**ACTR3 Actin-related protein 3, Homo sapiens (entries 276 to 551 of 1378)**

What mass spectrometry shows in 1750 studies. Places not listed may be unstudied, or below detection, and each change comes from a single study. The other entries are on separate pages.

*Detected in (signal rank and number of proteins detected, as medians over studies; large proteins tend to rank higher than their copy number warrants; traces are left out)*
- SET-2 cells  no. 330 of 5900 (1 study)
- SNU-387 cells  no. 350 of 6300 (2 studies, 230 to 460)
- abdominal aorta  no. 110 of 600 (1 study)
- RKO cells  no. 330 of 5600 (8 studies, middle half 300 to 540)
- HT-1080 cells  no. 310 of 5000 (5 studies, 180 to 400)
- glioblastoma tumor  no. 250 of 3100 (1 study)
- Hs 766T cells  no. 230 of 2700 (1 study)
- cultured breast cell line  no. 370 of 6900 (1 study)
- pluripotent stem cell-derived neurons  no. 280 of 4100 (1 study)
- enteroids  no. 350 of 6300 (1 study)
- U-87 MG cells  no. 320 of 5200 (4 studies, 220 to 480)
- HBEC3-KT cells  no. 300 of 4600 (1 study)
- pericytes  no. 360 of 6500 (1 study)
- melanoma  no. 380 of 7300 (3 studies, 310 to 400)
- NCI-H929 cells  no. 410 of 8500 (1 study)
- breast tumor  no. 250 of 3200 (9 studies, middle half 250 to 430)
- BJ fibroblasts  no. 220 of 2500 (1 study)
- OKF6/TERT1 cells  no. 290 of 4100 (1 study)
- esophageal epithelium  no. 220 of 2500 (1 study)
- colon goblet cells  no. 370 of 6800 (1 study)
- iPSC-derived neurons  no. 370 of 6800 (6 studies, 280 to 790)
- myotubes  no. 230 of 2500 (3 studies, 210 to 360)
- HFFF-TERT fibroblasts  no. 380 of 6900 (2 studies, 310 to 440)
- SW1710 cells  no. 230 of 2500 (1 study)
- 786-O cells  no. 150 of 1100 (2 studies, 140 to 170)
- LM3 cells  no. 330 of 5300 (1 study)
- QH cells  no. 270 of 3500 (1 study)
- A-498 cells  no. 400 of 7400 (1 study)
- WPMY-1 cells  no. 260 of 3100 (1 study)
- C1R cells  no. 220 of 2200 (1 study)
- HFFF-TERT fibroblasts (Homo sapiens with Vaccinia virus)  no. 390 of 6900 (2 studies, 370 to 410)
- DKFZ-BT66 cells  no. 350 of 5700 (1 study)
- nasal epithelium ALI culture  no. 310 of 4300 (1 study)
- medulloblastoma tumor  no. 420 of 8300 (1 study)
- SK-MEL-28 cells  no. 390 of 7000 (2 studies, 280 to 510)
- A673 cells  no. 360 of 5900 (2 studies, 350 to 380)
- pheochromocytoma cells  no. 280 of 3600 (1 study)
- meningioma  no. 160 of 1100 (3 studies, 140 to 180)
- MDA-MB-468 cells  no. 360 of 5600 (5 studies, 300 to 1100)
- Kasumi-1 cells  no. 320 of 4500 (3 studies, 260 to 330)
- BT-549 cells  no. 370 of 5900 (4 studies, 280 to 640)
- iPSC-derived astrocytes (Homo sapiens with JC polyomavirus)  no. 420 of 7600 (1 study)
- ovarian carcinoma  no. 320 of 4400 (1 study)
- SGBS preadipocytes  no. 240 of 2600 (1 study)
- glomerulus  no. 180 of 1400 (5 studies, 100 to 340)
- nasal epithelium ALI culture (Homo sapiens with Severe acute respiratory syndrome coronavirus 2)  no. 320 of 4300 (1 study)
- ovarian clear cell carcinoma cells  no. 380 of 6100 (1 study)
- colorectal cancer organoids  no. 330 of 4600 (4 studies, 180 to 500)
- SK-MEL-147 cells  no. 430 of 8000 (1 study)
- HPAF-II cells  no. 300 of 3800 (2 studies, 220 to 380)
- SH-SY5Y cells  no. 410 of 7100 (15 studies, middle half 300 to 490)
- UT-7 cells  no. 380 of 5900 (1 study)
- saliva (microbial community with Homo sapiens)  no. 160 of 1100 (1 study)
- paraganglioma  no. 290 of 3500 (1 study)
- myospheres  no. 240 of 2500 (1 study)
- Calu-3 cells (Homo sapiens with Severe acute respiratory syndrome coronavirus 2)  no. 430 of 7400 (4 studies, 210 to 450)
- 2-cell embryo  no. 390 of 6100 (1 study)
- thoracic aorta  no. 410 of 6800 (1 study)
- glioblastoma  no. 290 of 3400 (8 studies, middle half 250 to 430)
- testicular peritubular cells  no. 250 of 2600 (2 studies, 230 to 280)
- Calu-3 cells  no. 430 of 7400 (2 studies, 260 to 600)
- Ewing sarcoma xenograft tumors (Homo sapiens with Mus musculus)  no. 370 of 5600 (1 study)
- articular chondrocytes  no. 320 of 4000 (2 studies, 310 to 320)
- iPSC-derived endothelial cells  no. 410 of 6700 (1 study)
- bone marrow mesenchymal stem cells  no. 320 of 4000 (3 studies, 180 to 580)
- neural stem cells  no. 460 of 8400 (2 studies, 440 to 480)
- trophectoderm stem cells  no. 280 of 3000 (1 study)
- iPSC-derived astrocytes  no. 420 of 6800 (4 studies, 230 to 800)
- iPSC-derived dopaminergic neurons  no. 480 of 8800 (1 study)
- NCI-H1568 cells  no. 430 of 7200 (1 study)
- prostate cancer organoids  no. 430 of 7100 (1 study)
- granulosa cells  no. 320 of 4000 (4 studies, 120 to 580)
- bladder cancer cell lines  no. 360 of 4900 (1 study)
- Caco-2 cells (Homo sapiens with Severe acute respiratory syndrome coronavirus 2)  no. 360 of 5100 (4 studies, 200 to 570)
- A549 cells (Homo sapiens with Human adenovirus C serotype 5)  no. 380 of 5600 (1 study)
- Panc-1 cells  no. 380 of 5600 (8 studies, middle half 360 to 450)
- A549 cells (Homo sapiens with Simian adenovirus Y25 with Severe acute respiratory syndrome coronavirus 2)  no. 410 of 6400 (1 study)
- UPMD2 cells  no. 290 of 3200 (1 study)
- Capan-2 cells  no. 310 of 3700 (2 studies, 260 to 370)
- CA1 region of hippocampus  no. 380 of 5300 (1 study)
- SK-N-SH cells (Homo sapiens with West Nile virus)  no. 300 of 3200 (1 study)
- NT2-D1 cells  no. 360 of 4800 (1 study)
- Caki-1 cells  no. 220 of 1700 (2 studies)
- EGI-1 cells  no. 400 of 5800 (1 study)
- lymphoma cell lines  no. 500 of 9100 (1 study)
- SF188 cells  no. 280 of 2800 (1 study)
- acute myeloid leukemia cells  no. 350 of 4300 (1 study)
- NUGC cells  no. 250 of 2200 (1 study)
- dermal interstitial fluid  no. 190 of 1300 (1 study)
- MOLT-4 cells  no. 400 of 5600 (2 studies, 270 to 520)
- oral squamous cell carcinoma tissue  no. 220 of 1700 (1 study)
- pancreatic stellate cells  no. 270 of 2600 (2 studies, 230 to 320)
- U251 cells  no. 390 of 5400 (3 studies, 160 to 570)
- 451Lu cells  no. 340 of 4000 (1 study)
- nasal mucosa  no. 260 of 2400 (2 studies, 230 to 290)
- AML cells  no. 410 of 5800 (4 studies, 160 to 780)
- ocular surface  no. 210 of 1600 (1 study)
- KM12C cells  no. 440 of 6800 (1 study)
- C-28/I2 cells  no. 330 of 3800 (1 study)
- LS174T cells  no. 370 of 4700 (2 studies, 340 to 400)
- BEAS-2B cells  no. 270 of 2500 (3 studies, 270 to 450)
- LM2 cells  no. 470 of 7400 (1 study)
- LPS141 cells  no. 440 of 6600 (1 study)
- SW480 cells  no. 450 of 6700 (8 studies, middle half 370 to 550)
- H292 cells  no. 220 of 1700 (1 study)
- femoral artery  no. 330 of 3600 (1 study)
- NCI-H23 cells  no. 410 of 5400 (2 studies, 380 to 440)
- coronary artery endothelial cells  no. 350 of 3900 (4 studies, 150 to 400)
- NCI-H838 cells  no. 310 of 3100 (1 study)
- epidermal keratinocytes  no. 300 of 2900 (3 studies, 230 to 320)
- SU.86.86 cells  no. 500 of 7900 (1 study)
- pluripotent stem cells  no. 420 of 5600 (1 study)
- tumor  no. 440 of 6200 (1 study)
- DU145 cells  no. 440 of 6200 (2 studies, 380 to 510)
- transplanted colon organoids  no. 390 of 4700 (1 study)
- double-positive cells  no. 430 of 5800 (1 study)
- NCI-H292 cells  no. 250 of 2000 (1 study)
- valve interstitial cells  no. 490 of 7600 (1 study)
- SK-N-SH cells  no. 330 of 3300 (1 study)
- PSN1 cells  no. 540 of 8900 (1 study)
- honeycomb cyst airway  no. 340 of 3500 (1 study)
- colon submucosa/wall  no. 310 of 3000 (1 study)
- AGS cells  no. 410 of 5300 (3 studies, 320 to 420)
- cortical organoids  no. 400 of 4800 (5 studies, 180 to 490)
- iPSC-derived midbrain dopaminergic neurons  no. 470 of 6800 (2 studies, 390 to 550)
- endothelial cells  no. 300 of 2700 (2 studies, 270 to 320)
- SK-N-SH cells (Homo sapiens with Japanese encephalitis virus)  no. 320 of 3200 (1 study)
- NALM-6 cells  no. 520 of 8100 (1 study)
- iPSC-derived cardiomyocyte differentiation culture  no. 380 of 4400 (1 study)
- teratoma  no. 340 of 3400 (1 study)
- NB1 cells  no. 530 of 8300 (2 studies, 440 to 620)
- MDA-MB-231 cells  no. 370 of 4100 (40 studies, middle half 260 to 460)
- SKOV3-IP1 cells  no. 460 of 6300 (1 study)
- SU-DIPGXIII cells  no. 300 of 2600 (1 study)
- HCA2 fibroblasts  no. 260 of 2000 (1 study)
- Ishikawa cells  no. 420 of 5400 (2 studies, 310 to 530)
- neuroepithelial stem cells  no. 330 of 3200 (1 study)
- neurons  no. 440 of 5800 (1 study)
- HFE145 cells  no. 280 of 2400 (1 study)
- carotid atherosclerotic plaque  no. 320 of 3000 (2 studies, 220 to 420)
- low-grade serous ovarian cancer cells  no. 340 of 3400 (1 study)
- placental villi (Homo sapiens with Zika virus)  no. 330 of 3200 (1 study)
- KM12L4a cells  no. 440 of 5600 (1 study)
- Jurkat cells  no. 450 of 5900 (18 studies, middle half 320 to 650)
- gastric cancer cell lines  no. 510 of 7500 (1 study)
- Huh7 cells (Homo sapiens with Severe acute respiratory syndrome coronavirus 2)  no. 450 of 5900 (2 studies, 290 to 610)
- placenta  no. 230 of 1600 (3 studies, 180 to 350)
- aortic valve  no. 370 of 3800 (1 study)
- internal thoracic artery endothelial cells  no. 320 of 3000 (1 study)
- hippocampus  no. 380 of 4100 (4 studies, 340 to 430)
- SeAx cells  no. 350 of 3500 (1 study)
- 2102Ep cells  no. 340 of 3200 (1 study)
- LX-2 cells  no. 510 of 7300 (2 studies, 440 to 570)
- MD55A3 cells  no. 520 of 7700 (1 study)
- SW620 cells  no. 420 of 5000 (6 studies, 170 to 680)
- MCF7 cells  no. 380 of 4100 (38 studies, middle half 270 to 540)
- Hep3B2.1-7 cells  no. 480 of 6600 (1 study)
- iris  no. 320 of 2800 (1 study)
- mammary epithelial and breast cancer cell lines  no. 390 of 4300 (1 study)
- A549 cells  no. 470 of 6100 (32 studies, middle half 390 to 620)
- distal colon  no. 240 of 1600 (1 study)
- A549 cells (Homo sapiens with Severe acute respiratory syndrome coronavirus 2)  no. 380 of 4100 (4 studies, 280 to 1100)
- MKN cells  no. 280 of 2200 (1 study)
- HK-2 cells (Homo sapiens with Severe acute respiratory syndrome coronavirus 2)  no. 400 of 4300 (1 study)
- UMRC-2 cells  no. 300 of 2400 (1 study)
- mural thrombus  no. 250 of 1700 (1 study)
- MIA PaCa-2 cells  no. 440 of 5200 (12 studies, middle half 310 to 510)
- kidney tubules  no. 430 of 5000 (1 study)
- MO3.13 cells  no. 260 of 1800 (4 studies, 220 to 370)
- low-grade serous ovarian carcinoma cell lines  no. 450 of 5500 (1 study)
- iPSC-derived cortical neurons  no. 450 of 5500 (2 studies, 260 to 650)
- epidermis  no. 230 of 1400 (4 studies, 130 to 450)
- RD cells  no. 540 of 7700 (2 studies, 520 to 560)
- mammary gland  no. 190 of 950 (1 study)
- ascending colon  no. 300 of 2300 (1 study)
- TT cells  no. 560 of 8100 (1 study)
- SUM159PT cells  no. 460 of 5600 (6 studies, 200 to 940)
- AC16 cells  no. 500 of 6500 (2 studies, 270 to 730)
- hESC-derived organoids  no. 530 of 7200 (1 study)
- induced pluripotent stem cells  no. 520 of 7000 (20 studies, middle half 490 to 710)
- pericytes (Homo sapiens with Human immunodeficiency virus 1 with Severe acute respiratory syndrome coronavirus 2)  no. 500 of 6500 (1 study)
- adrenal gland  no. 500 of 6300 (3 studies, 420 to 1000)
- VM-Cub-1 cells  no. 310 of 2400 (1 study)
- fibroblastic foci  no. 280 of 2000 (2 studies, 260 to 300)
- placental villi  no. 360 of 3200 (1 study)
- H1299 cells  no. 540 of 7300 (3 studies, 370 to 680)
- HCC1937 cells  no. 400 of 4100 (1 study)
- craniopharyngioma  no. 380 of 3600 (1 study)
- midbrain organoids  no. 420 of 4400 (2 studies, 330 to 500)
- KBM-7 cells  no. 550 of 7500 (1 study)
- MEL202 R625G-DEG cells  no. 560 of 7900 (1 study)
- tumor-associated macrophages  no. 430 of 4700 (2 studies, 67 to 800)
- Flp-In T-REx 293 cells  no. 580 of 8300 (1 study)
- tear fluid and conjunctival cells  no. 210 of 1100 (1 study)
- Ewing sarcoma cells  no. 540 of 7300 (1 study)
- BT-474 cells  no. 480 of 5800 (4 studies, 250 to 1100)
- dental pulp  no. 190 of 870 (1 study)
- rectal cancer  no. 400 of 4000 (1 study)
- aortic smooth muscle cells  no. 460 of 5300 (1 study)
- oral squamous cell carcinoma  no. 430 of 4600 (1 study)
- SQ20B cells  no. 360 of 3200 (1 study)
- HepAD38 cells  no. 420 of 4400 (1 study)
- KURAMOCHI cells  no. 460 of 5100 (1 study)
- intervertebral disc  no. 240 of 1400 (1 study)
- cardiac organoids  no. 470 of 5200 (2 studies, 310 to 620)
- NCM460 cells  no. 240 of 1300 (1 study)
- TIG-3 cells  no. 530 of 6700 (1 study)
- pericytes (Homo sapiens with Severe acute respiratory syndrome coronavirus 2)  no. 520 of 6500 (1 study)
- SNU-C5 cells (Homo sapiens with Escherichia coli)  no. 620 of 9100 (1 study)
- sputum  no. 240 of 1400 (4 studies, 86 to 260)
- 92-1 cells  no. 350 of 2900 (1 study)
- H9 embryonic stem cells  no. 440 of 4600 (1 study)
- CHLA-266 cells  no. 340 of 2700 (1 study)
- A431 cells  no. 510 of 6200 (4 studies, 230 to 830)
- prostate  no. 330 of 2500 (4 studies, 240 to 890)
- Caco-2 cells  no. 450 of 4900 (6 studies, 270 to 530)
- adipocytes  no. 400 of 3700 (2 studies, 300 to 500)
- MCF10A cells  no. 380 of 3400 (11 studies, middle half 310 to 460)
- exocrine pancreas  no. 500 of 5800 (2 studies, 270 to 720)
- iPSC-derived neural cells  no. 600 of 8300 (1 study)
- MelJuSo cells  no. 460 of 5000 (2 studies, 420 to 510)
- alveoli  no. 240 of 1400 (1 study)
- stem cell-derived cardiomyocyte aggregates  no. 410 of 4000 (1 study)
- NCI-H1975 cells  no. 490 of 5500 (2 studies, 340 to 630)
- SK-OV-3 cells  no. 410 of 3900 (5 studies, 300 to 640)
- bile  no. 300 of 2000 (2 studies, 250 to 340)
- germinal vesicle oocytes  no. 510 of 6000 (1 study)
- H226 cells  no. 370 of 3100 (1 study)
- iPSC-derived midbrain progenitor cells  no. 540 of 6700 (1 study)
- pancreatic neuroendocrine neoplasm  no. 550 of 7000 (1 study)
- SNU-C5 cells  no. 590 of 8000 (1 study)
- HFE cells  no. 270 of 1700 (1 study)
- pancreas  no. 400 of 3600 (6 studies, 320 to 1300)
- PC-3 cells  no. 510 of 5800 (10 studies, middle half 400 to 610)
- A375 cells  no. 500 of 5600 (16 studies, middle half 400 to 590)
- epithelial cells  no. 360 of 2900 (1 study)
- LN-18 cells  no. 320 of 2300 (1 study)
- DLD-1 cells  no. 430 of 4200 (8 studies, middle half 380 to 490)
- proximal colon  no. 260 of 1600 (1 study)
- kidney cortex  no. 380 of 3100 (3 studies, 68 to 840)
- kidney  no. 370 of 3000 (9 studies, middle half 270 to 390)
- differentiated SH-SY5Y cells  no. 250 of 1300 (1 study)
- HT-29 cells  no. 570 of 7100 (6 studies, 340 to 1100)
- differentiated neural progenitor cells  no. 520 of 5900 (1 study)
- spleen  no. 380 of 3200 (1 study)
- endometrial stromal cells  no. 240 of 1300 (1 study)
- HepG2 cells  no. 520 of 5800 (21 studies, middle half 470 to 690)
- Huh7 cells  no. 550 of 6500 (14 studies, middle half 410 to 770)
- perirhinal cortex  no. 480 of 4900 (1 study)
- UM-UC-3 cells  no. 440 of 4100 (2 studies, 350 to 530)
- Purkinje cells  no. 400 of 3400 (1 study)
- exocrine pancreas parenchyma  no. 340 of 2500 (1 study)
- colon organoids  no. 400 of 3300 (3 studies, 270 to 710)
- JSQ-3 cells  no. 390 of 3300 (1 study)
- medulla oblongata  no. 370 of 2900 (1 study)
- lymph node  no. 310 of 2000 (1 study)
- skin tumor  no. 410 of 3500 (2 studies, 240 to 570)
- astrocytes (Homo sapiens with Severe acute respiratory syndrome coronavirus 2)  no. 520 of 5600 (1 study)
- JHOC-5 cells  no. 570 of 6900 (2 studies, 440 to 710)
- thyroid gland  no. 440 of 4000 (3 studies, 240 to 520)
- QBI-293 cells  no. 580 of 7000 (1 study)
- OVCAR-8 cells  no. 450 of 4100 (2 studies, 310 to 580)
- DAOY cells  no. 530 of 5900 (2 studies, 270 to 800)
- triple-negative breast cancer cells  no. 330 of 2300 (1 study)
- U2OS cells  no. 510 of 5400 (17 studies, middle half 460 to 660)
- SW480 and SW620 cells  no. 420 of 3700 (1 study)
- PL45 cells  no. 350 of 2500 (1 study)
- entorhinal cortex  no. 490 of 4800 (1 study)
- brain organoids (Homo sapiens with Oropouche virus)  no. 510 of 5200 (1 study)
- terminal ileum  no. 280 of 1500 (1 study)
- HK-2 cells  no. 480 of 4600 (2 studies, 470 to 490)
- N/TERT-1 keratinocytes  no. 590 of 6900 (1 study)
- ReN-derived astrocytes  no. 340 of 2300 (1 study)
- proximal tubular epithelial cells  no. 560 of 6400 (1 study)
- occipital artery  no. 460 of 4200 (1 study)
- KMS-34 cells  no. 490 of 4700 (1 study)